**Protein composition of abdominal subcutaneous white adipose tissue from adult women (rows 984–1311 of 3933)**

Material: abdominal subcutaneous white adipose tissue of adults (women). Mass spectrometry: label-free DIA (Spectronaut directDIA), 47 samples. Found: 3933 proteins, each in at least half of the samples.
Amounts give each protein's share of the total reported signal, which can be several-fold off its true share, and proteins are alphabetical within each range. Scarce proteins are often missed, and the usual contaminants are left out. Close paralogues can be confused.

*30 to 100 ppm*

| gene | name |
| --- | --- |
| AARS1 | Alanine--tRNA ligase, cytoplasmic |
| ABI3BP | Target of Nesh-SH3 |
| ACACA | Acetyl-CoA carboxylase 1 |
| ACE | Angiotensin-converting enzyme |
| ACOT9 | Acyl-coenzyme A thioesterase 9, mitochondrial |
| ADK | Adenosine kinase |
| ADSL | Adenylosuccinate lyase |
| AHSA1 | Activator of 90 kDa heat shock protein ATPase homolog 1 |
| AIDA | Axin interactor, dorsalization-associated protein |
| AIG1 | Androgen-induced gene 1 protein |
| AP3B1 | AP-3 complex subunit beta-1 |
| APCS | Serum amyloid P-component |
| APOE | Apolipoprotein E |
| ARHGEF2 | Rho guanine nucleotide exchange factor 2 |
| ARMC1 | Armadillo repeat-containing protein 1 |
| ARPC1B | Actin-related protein 2/3 complex subunit 1B |
| ARSA | Arylsulfatase A |
| ATAD3A | ATPase family AAA domain-containing protein 3A |
| ATP1A1 | Sodium/potassium-transporting ATPase subunit alpha-1 |
| ATP1B3 | Sodium/potassium-transporting ATPase subunit beta-3 |
| ATP2B4 | Plasma membrane calcium-transporting ATPase 4 |
| BAG6 | Large proline-rich protein BAG6 |
| BANF1 | Barrier-to-autointegration factor |
| BCL2L13 | Bcl-2-like protein 13 |
| BGN | Biglycan |
| BOLA2 | BolA-like protein 2 |
| BRD10 | Uncharacterized bromodomain-containing protein 10 |
| BST2 | Bone marrow stromal antigen 2 |
| C11orf54 | Ester hydrolase C11orf54 |
| C1QBP | Complement component 1 Q subcomponent-binding protein, mitochondrial |
| CAB39 | Calcium-binding protein 39 |
| CALD1 | Caldesmon |
| CAMK1 | Calcium/calmodulin-dependent protein kinase type 1 |
| CAMK2D | Calcium/calmodulin-dependent protein kinase type II subunit delta |
| CAP2 | Adenylyl cyclase-associated protein 2 |
| CAPN1 | Calpain-1 catalytic subunit |
| CARS1 | Cysteine--tRNA ligase, cytoplasmic |
| CBR4 | 3-oxoacyl-[acyl-carrier-protein] reductase |
| CCT7 | T-complex protein 1 subunit eta |
| CD5L | CD5 antigen-like |
| CD63 | CD63 antigen |
| CES2 | Cocaine esterase |
| CFL2 | Cofilin-2 |
| CLIC2 | Chloride intracellular channel protein 2 |
| CLMP | CXADR-like membrane protein |
| CLPP | ATP-dependent Clp protease proteolytic subunit, mitochondrial |
| COL12A1 | Isoform of Q99715, Collagen alpha-1(XII) chain |
| COL5A2 | Collagen alpha-2(V) chain |
| COL5A3 | Collagen alpha-3(V) chain |
| COPA | Coatomer subunit alpha |
| COQ5 | 2-methoxy-6-polyprenyl-1,4-benzoquinol methylase, mitochondrial |
| COX5B | Cytochrome c oxidase subunit 5B, mitochondrial |
| CPT2 | Carnitine O-palmitoyltransferase 2, mitochondrial |
| CRELD1 | Protein disulfide isomerase CRELD1 |
| CRIP2 | Cysteine-rich protein 2 |
| CSE1L | Exportin-2 |
| CTSZ | Cathepsin Z |
| CTTN | Src substrate cortactin |
| CYBB | NADPH oxidase 2 |
| DAP | Death-associated protein 1 |
| DBR1 | Lariat debranching enzyme |
| DCTD | Deoxycytidylate deaminase |
| DPM1 | Dolichol-phosphate mannosyltransferase subunit 1 |
| DPP7 | Dipeptidyl peptidase 2 |
| DUS4L-BCAP29 | DUS4L-BCAP29 readthrough |
| DUT | Deoxyuridine 5'-triphosphate nucleotidohydrolase, mitochondrial |
| DYNLL1 | Dynein light chain 1, cytoplasmic |
| ECHDC3 | Enoyl-CoA hydratase domain-containing protein 3, mitochondrial |
| ECPAS | Proteasome adapter and scaffold protein ECM29 |
| EEPD1 | Endonuclease/exonuclease/phosphatase family domain-containing protein 1 |
| EFHD2 | EF-hand domain-containing protein D2 |
| EFTUD2 | 116 kDa U5 small nuclear ribonucleoprotein component |
| EIF3A | Eukaryotic translation initiation factor 3 subunit A |
| EIF3B | Eukaryotic translation initiation factor 3 subunit B |
| EIF3CL/EIF3C | Eukaryotic translation initiation factor 3 subunit C-like protein |
| EIF3L | Eukaryotic translation initiation factor 3 subunit L |
| EIF4E | Eukaryotic translation initiation factor 4E |
| EIF4G2 | Eukaryotic translation initiation factor 4 gamma 2 |
| EIPR1 | EARP and GARP complex-interacting protein 1 |
| ENDOD1 | Endonuclease domain-containing 1 protein |
| ENO2 | Gamma-enolase |
| ENPP1 | Ectonucleotide pyrophosphatase/phosphodiesterase family member 1 |
| ENPP4 | Bis(5'-adenosyl)-triphosphatase ENPP4 |
| ENSG00000262304 | ENSG00000262304 readthrough, FGGY_N domain-containing protein |
| ENSG00000282150 | Ig-like domain-containing protein |
| EPB41L1 | Band 4.1-like protein 1 |
| EPHX2 | Bifunctional epoxide hydrolase 2 |
| EPS15L1 | Epidermal growth factor receptor substrate 15-like 1 |
| ERLIN2 | Erlin-2 |
| ERO1A | ERO1-like protein alpha |
| EXOC2 | Exocyst complex component 2 |
| EXOC4 | Exocyst complex component 4 |
| EZR | Ezrin |
| FARSA | Phenylalanine--tRNA ligase alpha subunit |
| FARSB | Phenylalanine--tRNA ligase beta subunit |
| FASTKD2 | FAST kinase domain-containing protein 2, mitochondrial |
| FBLN2 | Fibulin-2 |
| FBLN5 | Fibulin-5 |
| FCGR2B | Low affinity immunoglobulin gamma Fc region receptor II-b |
| FCGRT | IgG receptor FcRn large subunit p51 |
| FLNC | Filamin-C |
| FLOT1 | Flotillin-1 |
| GAA | Lysosomal alpha-glucosidase |
| GCDH | Glutaryl-CoA dehydrogenase, mitochondrial |
| GFUS | GDP-L-fucose synthase |
| GLRX3 | Glutaredoxin-3 |
| GNA13 | Guanine nucleotide-binding protein subunit alpha-13 |
| GNS | N-acetylglucosamine-6-sulfatase |
| GPAM | Glycerol-3-phosphate acyltransferase 1, mitochondrial |
| GPD1L | Glycerol-3-phosphate dehydrogenase 1-like protein |
| GPS1 | COP9 signalosome complex subunit 1 |
| GYS2 | Glycogen [starch] synthase, liver |
| H6PD | GDH/6PGL endoplasmic bifunctional protein |
| HADHA | Trifunctional enzyme subunit alpha, mitochondrial |
| HBA2 | Isoform of P69905, GLOBIN domain-containing protein |
| HEXA | Beta-hexosaminidase subunit alpha |
| HEXB | Beta-hexosaminidase subunit beta |
| HIBADH | 3-hydroxyisobutyrate dehydrogenase, mitochondrial |
| HLA-A | HLA class I histocompatibility antigen, A alpha chain |
| HLA-DPA1 | HLA class II histocompatibility antigen, DP alpha 1 chain |
| HMBS | Porphobilinogen deaminase |
| HMGN2 | Non-histone chromosomal protein HMG-17 |
| HNRNPDL | Heterogeneous nuclear ribonucleoprotein D-like |
| HNRNPM | Heterogeneous nuclear ribonucleoprotein M |
| HPCAL1 | Hippocalcin-like protein 1 |
| HPRT1 | Hypoxanthine-guanine phosphoribosyltransferase |
| HPX | Hemopexin |
| HSD17B13 | 17-beta-hydroxysteroid dehydrogenase 13 |
| HSPA4 | Heat shock 70 kDa protein 4 |
| HTATIP2 | Protein HTATIP2 |
| HUWE1 | E3 ubiquitin-protein ligase HUWE1 |
| IAH1 | Isoamyl acetate-hydrolyzing esterase 1 homolog |
| IGHG3 | Immunoglobulin heavy constant gamma 3 |
| IGKV2-28/IGKV2D-28 | Immunoglobulin kappa variable 2-28 |
| IGLV1-47 | Immunoglobulin lambda variable 1-47 |
| IPO7 | Importin-7 |
| ISOC2 | Isochorismatase domain-containing protein 2 |
| ITGA6 | Integrin alpha-6 |
| ITIH1 | Inter-alpha-trypsin inhibitor heavy chain H1 |
| ITIH5 | Inter-alpha-trypsin inhibitor heavy chain H5 |
| ITSN1 | Intersectin-1 |
| KANK4 | KN motif and ankyrin repeat domain-containing protein 4 |
| KPNA4 | Importin subunit alpha-3 |
| KRAS | GTPase KRas |
| LAMA2 | Laminin subunit alpha-2 |
| LMNB2 | Lamin-B2 |
| LNPK | Endoplasmic reticulum junction formation protein lunapark |
| LONP1 | Lon protease homolog, mitochondrial |
| LPGAT1 | Acyl-CoA:lysophosphatidylglycerol acyltransferase 1 |
| LYPLAL1 | Lysophospholipase-like protein 1 |
| MAP1B | Microtubule-associated protein 1B |
| MAPK3 | Mitogen-activated protein kinase 3 |
| MAT2A | S-adenosylmethionine synthase isoform type-2 |
| MATR3 | Matrin-3 |
| MCCC2 | Methylcrotonoyl-CoA carboxylase beta chain, mitochondrial |
| MCEE | Methylmalonyl-CoA epimerase, mitochondrial |
| MPI | Mannose-6-phosphate isomerase |
| MPP1 | 55 kDa erythrocyte membrane protein |
| MPV17 | Mitochondrial inner membrane protein Mpv17 |
| MRPL11 | Large ribosomal subunit protein uL11m |
| MRPL53 | Large ribosomal subunit protein mL53 |
| MT-CO1 | Cytochrome c oxidase subunit 1 |
| MTX1 | Metaxin-1 |
| MVP | Major vault protein |
| MYDGF | Myeloid-derived growth factor |
| MYOF | Myoferlin |
| NAGK | N-acetyl-D-glucosamine kinase |
| NAGLU | Alpha-N-acetylglucosaminidase |
| NAP1L1 | Isoform of P55209, Nucleosome assembly protein 1-like 1 |
| NAPA | Alpha-soluble NSF attachment protein |
| NCKAP1 | Nck-associated protein 1 |
| NDRG2 | Protein NDRG2 |
| NDUFB7 | NADH dehydrogenase [ubiquinone] 1 beta subcomplex subunit 7 |
| NDUFB9 | NADH dehydrogenase [ubiquinone] 1 beta subcomplex subunit 9 |
| NHERF2 | Na(+)/H(+) exchange regulatory cofactor NHE-RF2 |
| NIF3L1 | NIF3-like protein 1 |
| NIPSNAP2 | Protein NipSnap homolog 2 |
| NIPSNAP3B | Protein NipSnap homolog 3B |
| NNMT | Nicotinamide N-methyltransferase |
| NOMO3/NOMO2 | BOS complex subunit NOMO3 |
| NPEPL1 | Probable aminopeptidase NPEPL1 |
| NPR1 | Atrial natriuretic peptide receptor 1 |
| NQO1 | NAD(P)H dehydrogenase [quinone] 1 |
| NQO2 | Ribosyldihydronicotinamide dehydrogenase [quinone] |
| NRP1 | Neuropilin-1 |
| NSFL1C | NSFL1 cofactor p47 |
| NUP155 | Nuclear pore complex protein Nup155 |
| OAT | Ornithine aminotransferase, mitochondrial |
| OLA1 | Obg-like ATPase 1 |
| PACSIN2 | Protein kinase C and casein kinase substrate in neurons protein 2 |
| PACSIN3 | Protein kinase C and casein kinase substrate in neurons protein 3 |
| PBXIP1 | Pre-B-cell leukemia transcription factor-interacting protein 1 |
| PCYT1A | Choline-phosphate cytidylyltransferase A |
| PDCD10 | Programmed cell death protein 10 |
| PDCD6 | Programmed cell death protein 6 |
| PDGFRB | Platelet-derived growth factor receptor beta |
| PEPD | Xaa-Pro dipeptidase |
| PFKL | ATP-dependent 6-phosphofructokinase, liver type |
| PFKM | ATP-dependent 6-phosphofructokinase, muscle type |
| PFKP | ATP-dependent 6-phosphofructokinase, platelet type |
| PGM5 | Phosphoglucomutase-like protein 5 |
| PHPT1 | 14 kDa phosphohistidine phosphatase |
| PHYHD1 | Phytanoyl-CoA dioxygenase domain-containing protein 1 |
| PHYKPL | 5-phosphohydroxy-L-lysine phospho-lyase |
| PIP4K2A | Phosphatidylinositol 5-phosphate 4-kinase type-2 alpha |
| PITHD1 | PITH domain-containing protein 1 |
| PITPNA | Phosphatidylinositol transfer protein alpha isoform |
| PITPNB | Phosphatidylinositol transfer protein beta isoform |
| PITRM1 | Presequence protease, mitochondrial |
| PML | Protein PML |
| PPM1F | Protein phosphatase 1F |
| PPP2CB/PPP2CA | Serine/threonine-protein phosphatase 2A catalytic subunit beta isoform |
| PPP3CA | Protein phosphatase 3 catalytic subunit alpha |
| PPT1 | Palmitoyl-protein thioesterase 1 |
| PRKAR1A | cAMP-dependent protein kinase type I-alpha regulatory subunit |
| PRKRA | Interferon-inducible double-stranded RNA-dependent protein kinase activator A |
| PSAP | Prosaposin |
| PSAT1 | Phosphoserine aminotransferase |
| PSMA1 | Proteasome subunit alpha type-1 |
| PSMB3 | Proteasome subunit beta type-3 |
| PSMC5 | 26S proteasome regulatory subunit 8 |
| PSMD10 | 26S proteasome non-ATPase regulatory subunit 10 |
| PSMD2 | 26S proteasome non-ATPase regulatory subunit 2 |
| PSMD7 | 26S proteasome non-ATPase regulatory subunit 7 |
| PTER | N-acetyltaurine hydrolase |
| PTK2 | Focal adhesion kinase 1 |
| PTPRM | Receptor-type tyrosine-protein phosphatase mu |
| PXDN | Peroxidasin homolog |
| PZP | Pregnancy zone protein |
| QKI | KH domain-containing RNA-binding protein QKI |
| RAB27B | Ras-related protein Rab-27B |
| RAB6A | Ras-related protein Rab-6A |
| RABEP1 | Rab GTPase-binding effector protein 1 |
| RANBP6 | Ran-binding protein 6 |
| RANGAP1 | Ran GTPase-activating protein 1 |
| RAP2B | Ras-related protein Rap-2b |
| RBM39 | RNA-binding protein 39 |
| RETSAT | All-trans-retinol 13,14-reductase |
| RHAG | Ammonium transporter Rh type A |
| RHOC | Rho-related GTP-binding protein RhoC |
| RIC8A | Chaperone Ric-8A |
| RMDN3 | Regulator of microtubule dynamics protein 3 |
| RP2 | Protein XRP2 |
| RPL10 | Large ribosomal subunit protein uL16 |
| RPL11 | Large ribosomal subunit protein uL5 |
| RPL14 | Large ribosomal subunit protein eL14 |
| RPL19 | Large ribosomal subunit protein eL19 |
| RPL27 | Large ribosomal subunit protein eL27 |
| RPL28 | Large ribosomal subunit protein eL28 |
| RPL29 | Large ribosomal subunit protein eL29 |
| RPL32 | Large ribosomal subunit protein eL32 |
| RPL37A | Large ribosomal subunit protein eL43 |
| RPL4 | Large ribosomal subunit protein uL4 |
| RPL8 | Large ribosomal subunit protein uL2 |
| RPL9 | Large ribosomal subunit protein uL6 |
| RPS14 | Small ribosomal subunit protein uS11 |
| RPS17 | Small ribosomal subunit protein eS17 |
| RPS3A | Small ribosomal subunit protein eS1 |
| RPS8 | Small ribosomal subunit protein eS8 |
| RRAGA | Ras-related GTP-binding protein A |
| RTCB | RNA-splicing ligase RtcB homolog |
| S100A16 | Protein S100-A16 |
| SACM1L | Phosphatidylinositol-3-phosphatase SAC1 |
| SAMM50 | Sorting and assembly machinery component 50 homolog |
| SCAMP2 | Secretory carrier-associated membrane protein 2 |
| SCP2 | Sterol carrier protein 2 |
| SCRN2 | Secernin-2 |
| SEC13 | Protein SEC13 homolog |
| SEL1L | Protein sel-1 homolog 1 |
| SEPHS1 | Selenide, water dikinase 1 |
| SFXN1 | Sideroflexin-1 |
| SIAE | Sialate O-acetylesterase |
| SLC19A3 | Thiamine transporter 2 |
| SLC3A2 | Amino acid transporter heavy chain SLC3A2 |
| SNCA | Alpha-synuclein |
| SNRPD3 | Small nuclear ribonucleoprotein Sm D3 |
| SNTA1 | Alpha-1-syntrophin |
| SNU13 | NHP2-like protein 1 |
| SNX1 | Sorting nexin-1 |
| SNX12 | Sorting nexin-12 |
| SNX18 | Sorting nexin-18 |
| SNX2 | Sorting nexin-2 |
| SPECC1 | Cytospin-B |
| SPON1 | Spondin-1 |
| SPPL2A | Signal peptide peptidase-like 2A |
| SPRYD4 | SPRY domain-containing protein 4 |
| SSBP1 | Single-stranded DNA-binding protein, mitochondrial |
| SSR4 | Translocon-associated protein subunit delta |
| ST13 | Hsc70-interacting protein |
| STAB1 | Stabilin-1 |
| STX11 | Syntaxin-11 |
| STX7 | Syntaxin-7 |
| SUMF2 | Inactive C-alpha-formylglycine-generating enzyme 2 |
| SUMO1 | Small ubiquitin-related modifier 1 |
| SYNCRIP | Heterogeneous nuclear ribonucleoprotein Q |
| SZT2 | KICSTOR complex protein SZT2 |
| TAPBP | Tapasin |
| TBC1D9B | TBC1 domain family member 9B |
| TBCA | Tubulin-specific chaperone A |
| TGFBI | Transforming growth factor-beta-induced protein ig-h3 |
| TGFBRAP1 | Transforming growth factor-beta receptor-associated protein 1 |
| TJP1 | Tight junction protein 1 |
| TMED5 | Transmembrane emp24 domain-containing protein 5 |
| TNS3 | Tensin-3 |
| TP53I3 | Quinone oxidoreductase PIG3 |
| TPM2 | Tropomyosin beta chain |
| TRA2B | Transformer-2 protein homolog beta |
| TRADD | Tumor necrosis factor receptor type 1-associated DEATH domain protein |
| TRIP6 | Thyroid receptor-interacting protein 6 |
| TTN | Titin |
| TUBA8 | Tubulin alpha-8 chain |
| TUBB1 | Tubulin beta-1 chain |
| U2AF2 | Splicing factor U2AF 65 kDa subunit |
| UBA3 | NEDD8-activating enzyme E1 catalytic subunit |
| UBE2I | SUMO-conjugating enzyme UBC9 |
| UBE4A | Ubiquitin conjugation factor E4 A |
| UCHL1 | Ubiquitin carboxyl-terminal hydrolase isozyme L1 |
| UGGT1 | UDP-glucose:glycoprotein glucosyltransferase 1 |
| UROD | Uroporphyrinogen decarboxylase |
| USO1 | General vesicular transport factor p115 |
| VPS26A | Vacuolar protein sorting-associated protein 26A |
| VPS45 | Vacuolar protein sorting-associated protein 45 |
| VPS4A | Vacuolar protein sorting-associated protein 4A |
| VPS4B | Vacuolar protein sorting-associated protein 4B |
| VTN | Vitronectin |
| VWA1 | von Willebrand factor A domain-containing protein 1 |
| XPNPEP1 | Xaa-Pro aminopeptidase 1 |
| XRCC6 | X-ray repair cross-complementing protein 6 |